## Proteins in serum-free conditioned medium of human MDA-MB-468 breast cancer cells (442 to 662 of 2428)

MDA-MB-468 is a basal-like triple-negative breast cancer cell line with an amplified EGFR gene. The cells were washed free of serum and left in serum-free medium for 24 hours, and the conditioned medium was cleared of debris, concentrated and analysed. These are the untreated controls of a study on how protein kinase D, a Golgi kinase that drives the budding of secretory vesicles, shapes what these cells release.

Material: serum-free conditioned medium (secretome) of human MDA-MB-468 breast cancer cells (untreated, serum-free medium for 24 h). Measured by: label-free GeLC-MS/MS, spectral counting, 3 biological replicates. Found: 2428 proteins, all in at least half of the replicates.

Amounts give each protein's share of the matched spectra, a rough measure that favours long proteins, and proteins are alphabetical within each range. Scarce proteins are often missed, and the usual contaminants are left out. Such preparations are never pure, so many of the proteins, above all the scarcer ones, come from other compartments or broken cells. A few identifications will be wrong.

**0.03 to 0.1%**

| Symbol | Accession | Name | Usual location |
| --- | --- | --- | --- |
| A1BG | P04217 | Alpha-1B-glycoprotein | secreted |
| ACP1 | P24666 | Low molecular weight phosphotyrosine protein phosphatase | cytoplasm |
| ACTA1/ACTC1/ACTG2/… | P68133 | Actin, alpha skeletal muscle | cytoplasm and cytoskeleton |
| ADGRL2 | O95490 | Adhesion G protein-coupled receptor L2 | postsynaptic cell membrane |
| ADPRS | Q9NX46 | ADP-ribosylhydrolase ARH3 | nucleus and cytoplasm |
| AGL | P35573 | Glycogen debranching enzyme | cytoplasm |
| AIFM1 | O95831 | Apoptosis-inducing factor 1, mitochondrial | mitochondrion and cytoplasm |
| AIMP1 | Q12904 | Aminoacyl tRNA synthase complex-interacting multifunctional protein 1 | nucleus and cytoplasm |
| AKR1A1 | P14550 | Aldo-keto reductase family 1 member A1 | cytoplasm and cytosol |
| AKR1C1 | Q04828 | Aldo-keto reductase family 1 member C1 | cytoplasm and cytosol |
| ALDOC | P09972 | Fructose-bisphosphate aldolase C |  |
| ANP32A/ANP32D/ANP32CP | P39687 | Acidic leucine-rich nuclear phosphoprotein 32 family member A | nucleus and cytoplasm |
| ANP32B | Q92688 | Acidic leucine-rich nuclear phosphoprotein 32 family member B | nucleus and cytoplasm |
| ANXA5 | P08758 | Annexin A5 |  |
| AP2A1 | O95782 | AP-2 complex subunit alpha-1 | cell membrane and membrane |
| AP2B1 | P63010 | AP-2 complex subunit beta | cell membrane and membrane |
| ARCN1 | P48444 | Coatomer subunit delta | cytoplasm and Golgi |
| ATP1B1 | P05026 | Sodium/potassium-transporting ATPase subunit beta-1 | cell membrane and apical cell membrane |
| ATP5F1B | P06576 | ATP synthase F(1) complex subunit beta, mitochondrial | mitochondrion |
| ATRN | O75882 | Attractin | cell membrane and secreted |
| BLVRA | P53004 | Biliverdin reductase A | cytoplasm and cytosol |
| BPNT1 | O95861 | 3'(2'),5'-bisphosphate nucleotidase 1 |  |
| CAPG | P40121 | Macrophage-capping protein | nucleus and cytoplasm |
| CAPRIN1 | Q14444 | Caprin-1 | cytoplasm and cytoplasmic ribonucleoprotein granule |
| CAPZA1 | P52907 | F-actin-capping protein subunit alpha-1 | cytoplasm and cytoskeleton |
| CCDC80 | Q76M96 | Coiled-coil domain-containing protein 80 | secreted and extracellular space |
| CELSR2 | Q9HCU4 | Cadherin EGF LAG seven-pass G-type receptor 2 | cell membrane |
| CHORDC1 | Q9UHD1 | Cysteine and histidine-rich domain-containing protein 1 |  |
| CKAP5 | Q14008 | Cytoskeleton-associated protein 5 | cytoplasm and cytoskeleton |
| CLIC4/CLIC2 | Q9Y696 | Chloride intracellular channel protein 4 | cytoplasm and cytoskeleton |
| CMPK1 | P30085 | UMP-CMP kinase | nucleus and cytoplasm |
| CNDP2 | Q96KP4 | Cytosolic non-specific dipeptidase | cytoplasm |
| COL18A1 | P39060 | Collagen alpha-1(XVIII) chain | secreted and extracellular space |
| COPE | O14579 | Coatomer subunit epsilon | cytoplasm and Golgi |
| COPS4 | Q9BT78 | COP9 signalosome complex subunit 4 | cytoplasm and nucleus |
| COTL1 | Q14019 | Coactosin-like protein | cytoplasm and cytoskeleton |
| CPNE8/CPNE5/CPNE9/… | Q86YQ8 | Copine-8 |  |
| CRISP3 | P54108 | Cysteine-rich secretory protein 3 | secreted |
| CRISPLD2/PI15 | Q9H0B8 | Cysteine-rich secretory protein LCCL domain-containing 2 | secreted |
| CRYZ | Q08257 | Quinone oxidoreductase | cytoplasm |
| CSDE1 | O75534 | Cold shock domain-containing protein E1 | cytoplasm and stress granule |
| CSTB | P04080 | Cystatin-B | cytoplasm and nucleus |
| CTNNB1 | P35222 | Catenin beta-1 | cytoplasm and nucleus |
| CTNND1 | O60716 | Catenin delta-1 | cell junction and adherens junction |
| CTSH | P09668 | Pro-cathepsin H | lysosome |
| CTSZ | Q9UBR2 | Cathepsin Z | lysosome |
| CTTN | Q14247 | Src substrate cortactin | cytoplasm and cytoskeleton |
| CUL1 | Q13616 | Cullin-1 |  |
| CYFIP1/CYFIP2 | Q7L576 | Cytoplasmic FMR1-interacting protein 1 | cytoplasm and perinuclear region |
| DBI | P07108 | Acyl-CoA-binding protein | endoplasmic reticulum and Golgi |
| DBN1 | Q16643 | Drebrin | cytoplasm and cell projection |
| DIP2B | Q9P265 | Disco-interacting protein 2 homolog B | cell projection and dendrite |
| DLD | P09622 | Dihydrolipoyl dehydrogenase, mitochondrial | mitochondrion and nucleus |
| DNPEP | Q9ULA0 | Aspartyl aminopeptidase | cytoplasm |
| DSG2 | Q14126 | Desmoglein-2 | cell membrane and cell junction |
| EEF1D | P29692 | Elongation factor 1-delta | nucleus |
| EIF2A | Q9BY44 | Eukaryotic translation initiation factor 2A |  |
| EIF2S1 | P05198 | Eukaryotic translation initiation factor 2 subunit 1 | cytoplasm and stress granule |
| EIF2S3/EIF2S3B | P41091 | Eukaryotic translation initiation factor 2 subunit 3 | cytoplasm and cytosol |
| EIF3G | O75821 | Eukaryotic translation initiation factor 3 subunit G | cytoplasm and nucleus |
| EIF6 | P56537 | Eukaryotic translation initiation factor 6 | cytoplasm and nucleus |
| ELAVL1/ELAVL2/ELAVL4 | Q15717 | ELAV-like protein 1 | cytoplasm and nucleus |
| EPHA4 | P54764 | Ephrin type-A receptor 4 | cell membrane and cell projection |
| EPHB2 | P29323 | Ephrin type-B receptor 2 | cell membrane and cell projection |
| EPHB4 | P54760 | Ephrin type-B receptor 4 | cell membrane |
| ERH | P84090 | Enhancer of rudimentary homolog | nucleus |
| ETF1 | P62495 | Eukaryotic peptide chain release factor subunit 1 | cytoplasm |
| EWSR1 | Q01844 | RNA-binding protein EWS | nucleus and cytoplasm |
| FAT2 | Q9NYQ8 | Protocadherin Fat 2 | cell membrane and cell junction |
| FDPS | P14324 | Farnesyl pyrophosphate synthase | cytoplasm |
| FKBP3 | Q00688 | Peptidyl-prolyl cis-trans isomerase FKBP3 | nucleus |
| FUCA2 | Q9BTY2 | Plasma alpha-L-fucosidase | secreted |
| G6PD | P11413 | Glucose-6-phosphate 1-dehydrogenase | cytoplasm and cytosol |
| GALNT7 | Q86SF2 | N-acetylgalactosaminyltransferase 7 | Golgi |
| GCLC | P48506 | Glutamate--cysteine ligase catalytic subunit |  |
| GLO1 | Q04760 | Lactoylglutathione lyase |  |
| GLOD4 | Q9HC38 | Glyoxalase domain-containing protein 4 | mitochondrion |
| GNB1 | P62873 | Guanine nucleotide-binding protein G(I)/G(S)/G(T) subunit beta-1 |  |
| GNE | Q9Y223 | Bifunctional UDP-N-acetylglucosamine 2-epimerase/N-acetylmannosamine kinase | cytoplasm and cytosol |
| GSTO1 | P78417 | Glutathione S-transferase omega-1 | cytoplasm and cytosol |
| GSTP1 | P09211 | Glutathione S-transferase P | cytoplasm and mitochondrion |
| H1-5 | P16401 | Histone H1.5 | nucleus and chromosome |
| H2BC13/H2BC14/H2BC15/… | Q99880 | Histone H2B type 1-L | nucleus and chromosome |
| HARS1 | P12081 | Histidine--tRNA ligase, cytoplasmic | cytoplasm |
| HMGCS1/HMGCS2 | Q01581 | Hydroxymethylglutaryl-CoA synthase, cytoplasmic | cytoplasm |
| HNRNPF | P52597 | Heterogeneous nuclear ribonucleoprotein F | nucleus and nucleoplasm |
| HNRNPR | O43390 | Heterogeneous nuclear ribonucleoprotein R | nucleus and microsome |
| HPRT1 | P00492 | Hypoxanthine-guanine phosphoribosyltransferase | cytoplasm |
| HSP90AB2P | Q58FF8 | Putative heat shock protein HSP 90-beta 2 | cytoplasm |
| HSPA13 | P48723 | Heat shock 70 kDa protein 13 | microsome and endoplasmic reticulum |
| HSPE1 | P61604 | 10 kDa heat shock protein, mitochondrial | mitochondrion |
| HUWE1/CARNS1 | Q7Z6Z7 | E3 ubiquitin-protein ligase HUWE1 | cytoplasm and nucleus |
| ICAM1 | P05362 | Intercellular adhesion molecule 1 | membrane |
| IGFBPL1 | Q8WX77 | Insulin-like growth factor-binding protein-like 1 | secreted |
| IPO9 | Q96P70 | Importin-9 | cytoplasm and nucleus |
| ITGAV | P06756 | Integrin alpha-V | cell membrane and cell junction |
| JAG1/JAG2 | P78504 | Protein jagged-1 | membrane and cell membrane |
| KHSRP | Q92945 | Far upstream element-binding protein 2 | nucleus and cytoplasm |
| LAP3 | P28838 | Cytosol aminopeptidase | cytoplasm |
| LGALS3 | P17931 | Galectin-3 | cytoplasm and nucleus |
| LGMN | Q99538 | Legumain | lysosome |
| LIF | P15018 | Leukemia inhibitory factor | secreted |
| LNPEP | Q9UIQ6 | Leucyl-cystinyl aminopeptidase | cell membrane and secreted |
| MACF1 | Q9UPN3 | Microtubule-actin cross-linking factor 1, isoforms 1/2/3/4/5 | cytoplasm and cytoskeleton |
| MAN2A1 | Q16706 | Alpha-mannosidase 2 | Golgi |
| MARCKS | P29966 | Myristoylated alanine-rich C-kinase substrate | cell membrane and cytoplasm |
| MARS1 | P56192 | Methionine--tRNA ligase, cytoplasmic | cytoplasm and cytosol |
| MAT2B | Q9NZL9 | Methionine adenosyltransferase 2 subunit beta |  |
| MATN2 | O00339 | Matrilin-2 | secreted |
| MBTPS1 | Q14703 | Membrane-bound transcription factor site-1 protease | endoplasmic reticulum and Golgi |
| MCM2 | P49736 | DNA replication licensing factor MCM2 | nucleus and chromosome |
| MTHFD1 | P11586 | C-1-tetrahydrofolate synthase, cytoplasmic | cytoplasm |
| MVP | Q14764 | Major vault protein | cytoplasm and nucleus |
| MYH10 | P35580 | Myosin-10 | cell projection and lamellipodium |
| MYH14 | Q7Z406 | Myosin-14 |  |
| MYO1C | O00159 | Unconventional myosin-Ic | cytoplasm and nucleus |
| NAGLU | P54802 | Alpha-N-acetylglucosaminidase | lysosome |
| NAXE | Q8NCW5 | NAD(P)H-hydrate epimerase | mitochondrion and secreted |
| NIBAN2 | Q96TA1 | Protein Niban 2 | cytoplasm and cytosol |
| NONO | Q15233 | Non-POU domain-containing octamer-binding protein | nucleus and nucleolus |
| NSFL1C | Q9UNZ2 | NSFL1 cofactor p47 | nucleus and Golgi |
| NT5E | P21589 | 5'-nucleotidase | cell membrane |
| NTN4 | Q9HB63 | Netrin-4 | secreted and extracellular space |
| NUCB1 | Q02818 | Nucleobindin-1 | Golgi and cytoplasm |
| NUDT5 | Q9UKK9 | ADP-sugar pyrophosphatase | nucleus |
| PABPC4/PABPC4L | Q13310 | Polyadenylate-binding protein 4 | cytoplasm |
| PADI2 | Q9Y2J8 | Protein-arginine deiminase type-2 | cytoplasm |
| PAFAH1B3 | Q15102 | Platelet-activating factor acetylhydrolase IB subunit alpha1 | cytoplasm |
| PAICS | P22234 | Bifunctional phosphoribosylaminoimidazole carboxylase/phosphoribosylaminoimidazole succinocarboxamide synthetase |  |
| PDIA6 | Q15084 | Protein disulfide-isomerase A6 | endoplasmic reticulum and cell membrane |
| PFAS | O15067 | Phosphoribosylformylglycinamidine synthase | cytoplasm |
| PFKP | Q01813 | ATP-dependent 6-phosphofructokinase, platelet type | cytoplasm |
| PITHD1 | Q9GZP4 | PITH domain-containing protein 1 | cytoplasm |
| PITPNB | P48739 | Phosphatidylinositol transfer protein beta isoform | Golgi and endoplasmic reticulum |
| POTEE/POTEKP | Q6S8J3 | POTE ankyrin domain family member E |  |
| PPP1CA | P62136 | Serine/threonine-protein phosphatase PP1-alpha catalytic subunit | cytoplasm and nucleus |
| PPP2CA | P67775 | Serine/threonine-protein phosphatase 2A catalytic subunit alpha isoform | cytoplasm and nucleus |
| PRDX5 | P30044 | Peroxiredoxin-5, mitochondrial | mitochondrion and cytoplasm |
| PRKAR1A | P10644 | cAMP-dependent protein kinase type I-alpha regulatory subunit | cell membrane |
| PRKDC | P78527 | DNA-dependent protein kinase catalytic subunit | nucleus and nucleolus |
| PRMT1/PRMT8 | Q99873 | Protein arginine N-methyltransferase 1 | nucleus and nucleoplasm |
| PRPF8 | Q6P2Q9 | Pre-mRNA-processing-splicing factor 8 | nucleus |
| PSMA2 | P25787 | Proteasome subunit alpha type-2 | cytoplasm and nucleus |
| PSMB2 | P49721 | Proteasome subunit beta type-2 | cytoplasm and nucleus |
| PSMB4 | P28070 | Proteasome subunit beta type-4 | cytoplasm and nucleus |
| PSMB7 | Q99436 | Proteasome subunit beta type-7 | cytoplasm and nucleus |
| PSMB8 | P28062 | Proteasome subunit beta type-8 | cytoplasm and nucleus |
| PSMC1 | P62191 | 26S proteasome regulatory subunit 4 | cytoplasm and nucleus |
| PSMC5 | P62195 | 26S proteasome regulatory subunit 8 | cytoplasm and nucleus |
| PSMD12 | O00232 | 26S proteasome non-ATPase regulatory subunit 12 |  |
| PSMD6 | Q15008 | 26S proteasome non-ATPase regulatory subunit 6 |  |
| PSME1 | Q06323 | Proteasome activator complex subunit 1 |  |
| PSME2 | Q9UL46 | Proteasome activator complex subunit 2 |  |
| PVR | P15151 | Poliovirus receptor | cell membrane and secreted |
| RAB11B | Q15907 | Ras-related protein Rab-11B | recycling endosome membrane and cytoplasmic vesicle |
| RAC1/RAC3 | P63000 | Ras-related C3 botulinum toxin substrate 1 | cell membrane and melanosome |
| RANGAP1 | P46060 | Ran GTPase-activating protein 1 | cytoplasm and nucleus |
| RBMX/RBMXL2/RBMXL3 | P38159 | RNA-binding motif protein, X chromosome | nucleus |
| RDX | P35241 | Radixin | cell membrane and cytoplasm |
| RHOA | P61586 | Transforming protein RhoA | cell membrane and cytoplasm |
| RO60 | P10155 | RNA-binding protein RO60 | cytoplasm |
| RPL12 | P30050 | Large ribosomal subunit protein uL11 | cytoplasm |
| RPL27 | P61353 | Large ribosomal subunit protein eL27 | cytoplasm and cytosol |
| RPL5 | P46777 | Large ribosomal subunit protein uL18 | cytoplasm and nucleus |
| RPL7A | P62424 | Large ribosomal subunit protein eL8 | cytoplasm |
| RPS16 | P62249 | Small ribosomal subunit protein uS9 | cytoplasm and nucleus |
| RPS3A | P61247 | Small ribosomal subunit protein eS1 | cytoplasm and nucleus |
| RTN4R | Q9BZR6 | Reticulon-4 receptor | cell membrane and membrane raft |
| SDC4 | P31431 | Syndecan-4 | membrane and secreted |
| SDF4 | Q9BRK5 | 45 kDa calcium-binding protein | Golgi and cytoplasm |
| SEC23B | Q15437 | Protein transport protein Sec23B | cytoplasmic vesicle and copii-coated vesicle membrane |
| SEC24C | P53992 | Protein transport protein Sec24C | cytoplasmic vesicle and copii-coated vesicle membrane |
| SEMA3C | Q99985 | Semaphorin-3C | secreted |
| SEMA7A | O75326 | Semaphorin-7A | cell membrane |
| SEPTIN11 | Q9NVA2 | Septin-11 | cytoplasm and cytoskeleton |
| SEPTIN2 | Q15019 | Septin-2 | cytoplasm and cytoskeleton |
| SERPINB6 | P35237 | Serpin B6 | cytoplasm |
| SET/SETSIP | Q01105 | Protein SET | cytoplasm and cytosol |
| SLC1A5 | Q15758 | Neutral amino acid transporter B(0) | cell membrane and melanosome |
| SMC1A | Q14683 | Structural maintenance of chromosomes protein 1A | nucleus and chromosome |
| SMC3 | Q9UQE7 | Structural maintenance of chromosomes protein 3 | nucleus and chromosome |
| SMC4 | Q9NTJ3 | Structural maintenance of chromosomes protein 4 | nucleus and cytoplasm |
| SNRPD2 | P62316 | Small nuclear ribonucleoprotein Sm D2 | cytoplasm and cytosol |
| SNRPD3 | P62318 | Small nuclear ribonucleoprotein Sm D3 | cytoplasm and cytosol |
| SOD1 | P00441 | Superoxide dismutase [Cu-Zn] | cytoplasm and nucleus |
| SORT1 | Q99523 | Sortilin | Golgi and endosome membrane |
| SPTBN2 | O15020 | Spectrin beta chain, non-erythrocytic 2 | cytoplasm and cytoskeleton |
| SRSF2/SRSF8 | Q01130 | Serine/arginine-rich splicing factor 2 | nucleus and nucleoplasm |
| SRSF6 | Q13247 | Serine/arginine-rich splicing factor 6 | nucleus |
| SSRP1 | Q08945 | FACT complex subunit SSRP1 | nucleus and nucleolus |
| ST13/ST13P5/ST13P4 | P50502 | Hsc70-interacting protein | cytoplasm |
| STAT1/STAT4 | P42224 | Signal transducer and activator of transcription 1-alpha/beta | cytoplasm and nucleus |
| STAT3 | P40763 | Signal transducer and activator of transcription 3 | cytoplasm and nucleus |
| STRAP | Q9Y3F4 | Serine-threonine kinase receptor-associated protein | cytoplasm and nucleus |
| SUSD2 | Q9UGT4 | Sushi domain-containing protein 2 | cell membrane |
| TFG | Q92734 | Protein TFG | endoplasmic reticulum |
| THOP1 | P52888 | Thimet oligopeptidase | cytoplasm |
| TIMP1 | P01033 | Metalloproteinase inhibitor 1 | secreted |
| TIMP2 | P16035 | Metalloproteinase inhibitor 2 | secreted |
| TMPO | P42166 | Lamina-associated polypeptide 2, isoform alpha | nucleus and chromosome |
| TNKS1BP1 | Q9C0C2 | 182 kDa tankyrase-1-binding protein | nucleus and cytoplasm |
| TNPO1 | Q92973 | Transportin-1 | cytoplasm and nucleus |
| TSN | Q15631 | Translin | cytoplasm and nucleus |
| TTLL12 | Q14166 | Tubulin--tyrosine ligase-like protein 12 | cytoplasm and midbody |
| TXLNA | P40222 | Alpha-taxilin |  |
| TXNDC5 | Q8NBS9 | Thioredoxin domain-containing protein 5 | endoplasmic reticulum |
| TXNL1 | O43396 | Thioredoxin-like protein 1 | cytoplasm and nucleus |
| UBA2 | Q9UBT2 | SUMO-activating enzyme subunit 2 | cytoplasm and nucleus |
| UBE2I | P63279 | SUMO-conjugating enzyme UBC9 | nucleus and cytoplasm |
| UBE2V2 | Q15819 | Ubiquitin-conjugating enzyme E2 variant 2 |  |
| USO1 | O60763 | General vesicular transport factor p115 | cytoplasm and cytosol |
| USP5 | P45974 | Ubiquitin carboxyl-terminal hydrolase 5 | cytoplasm and stress granule |
| USP9X | Q93008 | Ubiquitin carboxyl-terminal hydrolase 9X | cytoplasm and cytosol |
| VAPA | Q9P0L0 | Vesicle-associated membrane protein-associated protein A | endoplasmic reticulum and cell membrane |
| VASN | Q6EMK4 | Vasorin | membrane and secreted |
| VLDLR | P98155 | Very low-density lipoprotein receptor | cell membrane and membrane |
| VPS26A | O75436 | Vacuolar protein sorting-associated protein 26A | cytoplasm and endosome membrane |
| WARS1 | P23381 | Tryptophan--tRNA ligase, cytoplasmic | cytoplasm |
| XPO7/RANBP17 | Q9UIA9 | Exportin-7 | cytoplasm and nucleus |
| YBX1 | P67809 | Y-box-binding protein 1 | cytoplasm and nucleus |
| YWHAG | P61981 | 14-3-3 protein gamma | cytoplasm and cytosol |